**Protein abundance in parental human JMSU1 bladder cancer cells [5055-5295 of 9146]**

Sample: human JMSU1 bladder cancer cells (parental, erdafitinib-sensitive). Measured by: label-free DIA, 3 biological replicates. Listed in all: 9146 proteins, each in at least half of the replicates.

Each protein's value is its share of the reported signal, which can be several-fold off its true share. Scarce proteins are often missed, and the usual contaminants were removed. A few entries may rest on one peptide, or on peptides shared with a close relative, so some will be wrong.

gene name,protein name,amount (ppm)
TMEM97,Sigma intracellular receptor 2,52
CLOCK,Circadian locomoter output cycles protein kaput,52
PITPNM2,Membrane-associated phosphatidylinositol transfer protein 2,52
INTS10,Integrator complex subunit 10,52
COL4A1,Collagen alpha-1(IV) chain,52
CCDC59,Thyroid transcription factor 1-associated protein 26,52
UQCRQ,Cytochrome b-c1 complex subunit 8,52
APAF1,Apoptotic protease-activating factor 1,52
TGFBRAP1,Transforming growth factor-beta receptor-associated protein 1,51
UFSP2,Ufm1-specific protease 2,51
NKIRAS1,NF-kappa-B inhibitor-interacting Ras-like protein 1,51
LSM3,U6 snRNA-associated Sm-like protein LSm3,51
FRMD8,FERM domain-containing protein 8,51
CNTLN,Centlein,51
MSLN,Mesothelin,51
TRMT61B,"tRNA (adenine(58)-N(1))-methyltransferase, mitochondrial",51
CDIPT,CDP-diacylglycerol--inositol 3-phosphatidyltransferase,51
PPIL2,RING-type E3 ubiquitin-protein ligase PPIL2,51
MPDZ,Multiple PDZ domain protein,51
HECA,Headcase protein homolog,51
NUDT16,U8 snoRNA-decapping enzyme,51
EDC3,Enhancer of mRNA-decapping protein 3,51
ELL,RNA polymerase II elongation factor ELL,51
TPP1,Tripeptidyl-peptidase 1,51
NUDT15,Nucleotide triphosphate diphosphatase NUDT15,51
SLU7,Pre-mRNA-splicing factor SLU7,51
LYRM7,Complex III assembly factor LYRM7,51
DAAM1,Disheveled-associated activator of morphogenesis 1,51
SNX15,Sorting nexin-15,51
YTHDF1,YTH domain-containing family protein 1,51
NTHL1,Endonuclease III-like protein 1,51
CCDC90B,"Coiled-coil domain-containing protein 90B, mitochondrial",51
PM20D2,Xaa-Arg dipeptidase,51
PRKRA,Interferon-inducible double-stranded RNA-dependent protein kinase activator A,51
MED12,Mediator of RNA polymerase II transcription subunit 12,51
NRK,Nik-related protein kinase,51
SMARCD2,SWI/SNF-related matrix-associated actin-dependent regulator of chromatin subfamily D member 2,51
ZDHHC17,Palmitoyltransferase ZDHHC17,51
GOLM2,Protein GOLM2,51
CDC123,Translation initiation factor eIF2 assembly protein,51
LXN,Latexin,51
NFXL1,NF-X1-type zinc finger protein NFXL1,51
MYSM1,Deubiquitinase MYSM1,51
BLTP3B,Bridge-like lipid transfer protein family member 3B,51
SUV39H1,Histone-lysine N-methyltransferase SUV39H1,51
PSMG1,Proteasome assembly chaperone 1,51
COMMD6,COMM domain-containing protein 6,51
SHROOM1,Protein Shroom1,51
NEU1,Sialidase-1,51
RAB4A,Ras-related protein Rab-4A,51
MTG1,Mitochondrial ribosome-associated GTPase 1,51
GNAI1,Guanine nucleotide-binding protein G(i) subunit alpha-1,51
TPMT,Thiopurine S-methyltransferase,51
CCDC34,Coiled-coil domain-containing protein 34,51
JADE1,Protein Jade-1,51
CTR9,RNA polymerase-associated protein CTR9 homolog,51
TK2,"Thymidine kinase 2, mitochondrial",51
TRAPPC3,Trafficking protein particle complex subunit 3,51
SENP7,Sentrin-specific protease 7,51
SEC13,Protein SEC13 homolog,51
CAPRIN2,Caprin-2,51
SCARB2,Lysosome membrane protein 2,51
NOA1,Nitric oxide-associated protein 1,51
POLRMT,"DNA-directed RNA polymerase, mitochondrial",51
COL6A2,Collagen alpha-2(VI) chain,51
ASB6,Ankyrin repeat and SOCS box protein 6,51
FCF1,rRNA-processing protein FCF1 homolog,51
CYP2S1,Cytochrome P450 2S1,51
EHMT1,Histone-lysine N-methyltransferase EHMT1,51
KDM4A,Lysine-specific demethylase 4A,51
PRRC1,Protein PRRC1,51
HIRA,Protein HIRA,51
KCMF1,E3 ubiquitin-protein ligase KCMF1,51
TOMM22,Mitochondrial import receptor subunit TOM22 homolog,50
UBE2D1/UBE2D4,Ubiquitin-conjugating enzyme E2 D1,50
HRAS,GTPase HRas,50
NDUFB7,NADH dehydrogenase [ubiquinone] 1 beta subcomplex subunit 7,50
ARMC1,Armadillo repeat-containing protein 1,50
CREBBP,CREB-binding protein,50
RABIF,Guanine nucleotide exchange factor MSS4,50
HAUS5,HAUS augmin-like complex subunit 5,50
BBC3,"Bcl-2-binding component 3, isoforms 1/2",50
METTL17,"Ribosome assembly protein METTL17, mitochondrial",50
MAP4K3,Mitogen-activated protein kinase kinase kinase kinase 3,50
KIF18B,Kinesin-like protein KIF18B,50
FNIP1,Folliculin-interacting protein 1,50
TBC1D22A,TBC1 domain family member 22A,50
ZC3H10,Zinc finger CCCH domain-containing protein 10,50
STX8,Syntaxin-8,50
GGA1,ADP-ribosylation factor-binding protein GGA1,50
HEATR5A,HEAT repeat-containing protein 5A,50
VPS13C,Intermembrane lipid transfer protein VPS13C,50
CTCF,Transcriptional repressor CTCF,50
NOL9,Polynucleotide 5'-hydroxyl-kinase NOL9,50
TGOLN2,Trans-Golgi network integral membrane protein 2,50
SQOR,"Sulfide:quinone oxidoreductase, mitochondrial",50
IRS1,Insulin receptor substrate 1,50
BRAT1,Integrator complex assembly factor BRAT1,50
L2HGDH,"L-2-hydroxyglutarate dehydrogenase, mitochondrial",50
SRP19,Signal recognition particle 19 kDa protein,50
RCN1,Reticulocalbin-1,50
IGF2,Insulin-like growth factor 2,50
CGNL1,Cingulin-like protein 1,50
CLN5,Bis(monoacylglycero)phosphate synthase CLN5,50
PHF6,PHD finger protein 6,50
ZNF460,Zinc finger protein 460,50
OLFML2A,Olfactomedin-like protein 2A,50
TECPR2,Tectonin beta-propeller repeat-containing protein 2,50
DYNLRB1,Dynein light chain roadblock-type 1,50
GLIPR1,Glioma pathogenesis-related protein 1,50
POLR2J,DNA-directed RNA polymerase II subunit RPB11-a,50
STX2,Syntaxin-2,50
TMUB1,Transmembrane and ubiquitin-like domain-containing protein 1,50
RNF31,E3 ubiquitin-protein ligase RNF31,50
TOP3A,DNA topoisomerase 3-alpha,50
RBM18,Probable RNA-binding protein 18,50
SH3BGRL,Adapter SH3BGRL,50
PDCD6,Programmed cell death protein 6,50
TOM1,Target of Myb1 membrane trafficking protein,50
PARP4,Protein mono-ADP-ribosyltransferase PARP4,50
ZNF830,Zinc finger protein 830,50
BLVRA,Biliverdin reductase A,50
EPN2,Epsin-2,50
HILPDA,Hypoxia-inducible lipid droplet-associated protein,50
HEXIM2,Protein HEXIM2,50
NGLY1,Peptide-N(4)-(N-acetyl-beta-glucosaminyl)asparagine amidase,50
TRAPPC2/TRAPPC2B,Trafficking protein particle complex subunit 2,50
TERF2IP,Telomeric repeat-binding factor 2-interacting protein 1,50
FBXL19,F-box/LRR-repeat protein 19,50
CTU2,Cytoplasmic tRNA 2-thiolation protein 2,50
FAHD2A,"Oxaloacetate tautomerase FAHD2A, mitochondrial",50
FBXL12,F-box/LRR-repeat protein 12,50
ZBTB38,Zinc finger and BTB domain-containing protein 38,50
ALKBH1,Nucleic acid dioxygenase ALKBH1,50
NHSL1,NHS-like protein 1,50
TREX1,Three-prime repair exonuclease 1,50
CXorf38,Uncharacterized protein CXorf38,50
CIAO2A,Cytosolic iron-sulfur assembly component 2A,50
ERO1B,ERO1-like protein beta,50
PHC3,Polyhomeotic-like protein 3,50
MDP1,Magnesium-dependent phosphatase 1,50
CCNL1,Cyclin-L1,50
PRPSAP2,Phosphoribosyl pyrophosphate synthase-associated protein 2,50
ULK1,Serine/threonine-protein kinase ULK1,49
DDA1,DET1- and DDB1-associated protein 1,49
S100PBP,S100P-binding protein,49
CCDC9B,Coiled-coil domain-containing protein 9B,49
RYK,Tyrosine-protein kinase RYK,49
CLTB,Clathrin light chain B,49
MLLT6,Protein AF-17,49
PSMB9,Proteasome subunit beta type-9,49
PUDP,Pseudouridine-5'-phosphatase,49
TRIP6,Thyroid receptor-interacting protein 6,49
PHF1,PHD finger protein 1,49
CPM,Carboxypeptidase M,49
RECQL4,ATP-dependent DNA helicase Q4,49
MT-CO1,Cytochrome c oxidase subunit 1,49
DERA,Deoxyribose-phosphate aldolase,49
MRPL34,Large ribosomal subunit protein bL34m,49
TMA16,Translation machinery-associated protein 16,49
ZBTB17,Zinc finger and BTB domain-containing protein 17,49
MTMR12,Myotubularin-related protein 12,49
NARS2,Asparaginyl-tRNA synthetase,49
TMEM38A,Trimeric intracellular cation channel type A,49
ATP11B,Phospholipid-transporting ATPase IF,49
FAM133B/FAM133A,Protein FAM133B,49
OSBPL10,Oxysterol-binding protein-related protein 10,49
TMSB4X,Thymosin beta-4,49
SLC43A1,Large neutral amino acids transporter small subunit 3,49
TRMT44,Probable tRNA (uracil-O(2)-)-methyltransferase,49
GSDMD,Gasdermin-D,49
REL,Proto-oncogene c-Rel,49
OGFRL1,Opioid growth factor receptor-like protein 1,49
RND3,Rho-related GTP-binding protein RhoE,49
KLHL21,Kelch-like protein 21,49
POLR3H,DNA-directed RNA polymerase III subunit RPC8,49
DYNLT1,Dynein light chain Tctex-type 1,49
SELENON,Selenoprotein N,49
KDM2B,Lysine-specific demethylase 2B,49
COPS7A,COP9 signalosome complex subunit 7a,49
BMP2K,BMP-2-inducible protein kinase,49
LPIN2,Phosphatidate phosphatase LPIN2,49
DCBLD1,"Discoidin, CUB and LCCL domain-containing protein 1",49
EIF2B2,Translation initiation factor eIF2B subunit beta,49
INTS7,Integrator complex subunit 7,49
FN3KRP,Ketosamine-3-kinase,49
SLC1A4,Neutral amino acid transporter A,49
ADPRS,ADP-ribosylhydrolase ARH3,49
TP53BP2,Apoptosis-stimulating of p53 protein 2,49
SCRN1,Secernin-1,49
SNX11,Sorting nexin-11,49
ANKRD33B,Ankyrin repeat domain-containing protein 33B,49
RCN3,Reticulocalbin-3,49
FANCA,Fanconi anemia group A protein,49
AIF1L,Allograft inflammatory factor 1-like,49
PARP16,Protein mono-ADP-ribosyltransferase PARP16,49
RBCK1,RanBP-type and C3HC4-type zinc finger-containing protein 1,49
SLC30A1,Proton-coupled zinc antiporter SLC30A1,48
EPN1,Epsin-1,48
QPCTL,Glutaminyl-peptide cyclotransferase-like protein,48
COG5,Conserved oligomeric Golgi complex subunit 5,48
DCAF15,DDB1- and CUL4-associated factor 15,48
EMC8,ER membrane protein complex subunit 8,48
POLR2H,"DNA-directed RNA polymerases I, II, and III subunit RPABC3",48
KDM4B,Lysine-specific demethylase 4B,48
SNAPC1,snRNA-activating protein complex subunit 1,48
SEMA7A,Semaphorin-7A,48
SFXN3,Sideroflexin-3,48
FER,Tyrosine-protein kinase Fer,48
MZT2B,Mitotic-spindle organizing protein 2B,48
RUSC1,AP-4 complex accessory subunit RUSC1,48
EMC3,ER membrane protein complex subunit 3,48
PRDM15,PR domain zinc finger protein 15,48
RASSF1,Ras association domain-containing protein 1,48
MBD4,Methyl-CpG-binding domain protein 4,48
WDR45B,WD repeat domain phosphoinositide-interacting protein 3,48
CEP295,Centrosomal protein of 295 kDa,48
LUC7L3,Luc7-like protein 3,48
ATP8B1,Phospholipid-transporting ATPase IC,48
SNX8,Sorting nexin-8,48
TAF11,Transcription initiation factor TFIID subunit 11,48
EEIG2,EEIG family member 2,48
GFOD2,Glucose-fructose oxidoreductase domain-containing protein 2,48
FBN2,Fibrillin-2,48
KPNA1,Importin subunit alpha-5,48
SIRT6,NAD-dependent protein deacylase sirtuin-6,48
ACTR5,Actin-related protein 5,48
TNFAIP8L1,Tumor necrosis factor alpha-induced protein 8-like protein 1,48
TNIP1,TNFAIP3-interacting protein 1,48
MAPKBP1,Mitogen-activated protein kinase-binding protein 1,48
PTS,6-pyruvoyl tetrahydrobiopterin synthase,48
MRPL17,Large ribosomal subunit protein bL17m,48
RBM15,RNA-binding protein 15,48
MAFG,Transcription factor MafG,48
CDC6,Cell division control protein 6 homolog,48
SPTY2D1,Protein SPT2 homolog,48
FOXK1,Forkhead box protein K1,48
TRAFD1,TRAF-type zinc finger domain-containing protein 1,48
STX1B,Syntaxin-1B,48
WDR7,WD repeat-containing protein 7,48
IFT74,Intraflagellar transport protein 74 homolog,48